**RPH1 (DNA damage-responsive transcriptional repressor RPH1), Saccharomyces cerevisiae**

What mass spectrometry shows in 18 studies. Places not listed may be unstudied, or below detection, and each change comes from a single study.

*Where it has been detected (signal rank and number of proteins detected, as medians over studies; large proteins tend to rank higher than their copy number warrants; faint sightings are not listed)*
- cultured cells [#2400 of 3900 (12 studies, middle half 1800 to 2600)]

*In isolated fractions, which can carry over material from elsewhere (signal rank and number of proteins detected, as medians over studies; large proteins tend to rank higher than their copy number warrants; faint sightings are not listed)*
- cultured cells, 24,000 g pellet [#900 of 3400 (1 study)]
- cultured cells, chromatin [#1200 of 4600 (1 study)]

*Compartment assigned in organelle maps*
- nucleus [yeast cells]

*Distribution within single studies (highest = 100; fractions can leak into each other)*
- fractions of cultured cells: 24,000 g pellet 100, 12,000 g pellet 89, 78,000 g pellet 62, 1,000 g pellet 54, down to 3,000 g pellet 45

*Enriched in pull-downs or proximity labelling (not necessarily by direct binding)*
- Phb2-FLAG pull-down vs untagged wild-type control, LDS elution — anti-FLAG pull-downs from lysed mitochondria of Saccharomyces cerevisiae — quantified only in Phb2-FLAG (n=3)

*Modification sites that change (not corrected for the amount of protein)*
- S412 phosphorylation (P39956): rim15 deletion vs wild type, both treated with rapamycin for 1 h — Saccharomyces cerevisiae cells grown in synthetic dextrose complete medium — 2.6-fold lower (n=3)
- S412 phosphorylation (P39956): rapamycin for 1 h vs untreated, in npr1 deletion cells — Saccharomyces cerevisiae cells grown in synthetic dextrose complete medium — 2.6-fold higher (n=3)
- S412 phosphorylation (P39956): PKA inhibitor vs untreated, in exponential growth — Saccharomyces cerevisiae cells grown in SD medium — 1.7-fold higher (n=3)
- S412 phosphorylation (P39956): nitrogen starvation vs exponential growth, wild type — Saccharomyces cerevisiae wild-type cells grown in synthetic dextrose complete medium — 3.1-fold higher (n=6)
- S412 phosphorylation (P39956): starvation vs exponential growth — Saccharomyces cerevisiae BY4741 cells — 2.5-fold higher (n=2)
- S425 phosphorylation (P39956): rapamycin for 1 h vs untreated, in npr1 deletion cells — Saccharomyces cerevisiae cells grown in synthetic dextrose complete medium — 2.3-fold higher (n=3)
- S425 phosphorylation (P39956): nitrogen starvation vs exponential growth, wild type — Saccharomyces cerevisiae wild-type cells grown in synthetic dextrose complete medium — 1.9-fold higher (n=6)
- S426 phosphorylation (P39956): rapamycin for 1 h vs untreated, in npr1 deletion cells — Saccharomyces cerevisiae cells grown in synthetic dextrose complete medium — 2.3-fold higher (n=3)
- S426 phosphorylation (P39956): PKA inhibitor vs untreated, in exponential growth — Saccharomyces cerevisiae cells grown in SD medium — 4.2-fold higher (n=3)
- S426 phosphorylation (P39956): 8 days of starvation vs exponential growth, both untreated — Saccharomyces cerevisiae cells grown in SD medium — 3.8-fold higher (n=3)
- S426 phosphorylation (P39956): nitrogen starvation vs exponential growth, wild type — Saccharomyces cerevisiae wild-type cells grown in synthetic dextrose complete medium — 2.7-fold higher (n=6)
- S429 phosphorylation (P39956): rapamycin for 1 h vs untreated, in npr1 deletion cells — Saccharomyces cerevisiae cells grown in synthetic dextrose complete medium — 1.7-fold higher (n=3)
- S430 phosphorylation (P39956): starvation vs exponential growth — Saccharomyces cerevisiae BY4741 cells — 1.6-fold higher (n=2)
- S440 phosphorylation (P39956): rapamycin for 1 h vs untreated, in npr1 deletion cells — Saccharomyces cerevisiae cells grown in synthetic dextrose complete medium — 2-fold higher (n=3)
- S459 phosphorylation (P39956): rapamycin for 1 h vs untreated, in npr1 deletion cells — Saccharomyces cerevisiae cells grown in synthetic dextrose complete medium — 1.8-fold higher (n=3)
- S459 phosphorylation (P39956): heat shock vs exponential growth, both untreated — Saccharomyces cerevisiae cells grown in SD medium — 2.9-fold lower (n=3)
- S459 phosphorylation (P39956): starvation vs exponential growth — Saccharomyces cerevisiae BY4741 cells — 2.7-fold higher (n=2)
- S555 phosphorylation (P39956): rapamycin for 1 h vs untreated, in npr1 deletion cells — Saccharomyces cerevisiae cells grown in synthetic dextrose complete medium — 2.8-fold higher (n=3)
- S557 phosphorylation (P39956): rapamycin for 1 h vs untreated, in npr1 deletion cells — Saccharomyces cerevisiae cells grown in synthetic dextrose complete medium — 3-fold higher (n=3)
- S557 phosphorylation (P39956): 8 days of starvation vs exponential growth, both untreated — Saccharomyces cerevisiae cells grown in SD medium — 2-fold higher (n=3)
- S557 phosphorylation (P39956): nitrogen starvation vs exponential growth, wild type — Saccharomyces cerevisiae wild-type cells grown in synthetic dextrose complete medium — 2.4-fold higher (n=6)
- S557 phosphorylation (P39956): starvation vs exponential growth — Saccharomyces cerevisiae BY4741 cells — 9.9-fold higher (n=2)
- S561 phosphorylation (P39956): rapamycin for 1 h vs untreated, in npr1 deletion cells — Saccharomyces cerevisiae cells grown in synthetic dextrose complete medium — 1.7-fold lower (n=3)
- S575 phosphorylation (P39956): rapamycin for 1 h vs untreated, in npr1 deletion cells — Saccharomyces cerevisiae cells grown in synthetic dextrose complete medium — 2.8-fold lower (n=3)
- S575 phosphorylation (P39956): 8 days of starvation vs exponential growth, both untreated — Saccharomyces cerevisiae cells grown in SD medium — 3.6-fold higher (n=3)
- S588 phosphorylation (P39956): starvation vs exponential growth — Saccharomyces cerevisiae BY4741 cells — 2.4-fold higher (n=2)
- S590 phosphorylation (P39956): rapamycin for 1 h vs untreated, in npr1 deletion cells — Saccharomyces cerevisiae cells grown in synthetic dextrose complete medium — 4.3-fold lower (n=3)
- S590 phosphorylation (P39956): starvation vs exponential growth — Saccharomyces cerevisiae BY4741 cells — 2.9-fold higher (n=2)
- S652 phosphorylation (P39956): 8 days of starvation vs exponential growth, both untreated — Saccharomyces cerevisiae cells grown in SD medium — quantified only in day 8 untreated (n=3)
- S652 phosphorylation (P39956): nitrogen starvation vs exponential growth, wild type — Saccharomyces cerevisiae wild-type cells grown in synthetic dextrose complete medium — 1.9-fold higher (n=6)
- S689 phosphorylation (P39956): rapamycin for 1 h vs untreated, in npr1 deletion cells — Saccharomyces cerevisiae cells grown in synthetic dextrose complete medium — 1.7-fold higher (n=3)
- S689 phosphorylation (P39956): PKA inhibitor vs untreated, in exponential growth — Saccharomyces cerevisiae cells grown in SD medium — 2.5-fold higher (n=3)
- S689 phosphorylation (P39956): 8 days of starvation vs exponential growth, both untreated — Saccharomyces cerevisiae cells grown in SD medium — 2.1-fold higher (n=3)
- S689 phosphorylation (P39956): heat shock vs exponential growth, both untreated — Saccharomyces cerevisiae cells grown in SD medium — quantified only in exponential untreated (n=3)
- S689 phosphorylation (P39956): starvation vs exponential growth — Saccharomyces cerevisiae BY4741 cells — 2.1-fold higher (n=2)
- S72 phosphorylation (P39956): 8 days of starvation vs exponential growth, both untreated — Saccharomyces cerevisiae cells grown in SD medium — quantified only in day 8 untreated (n=3)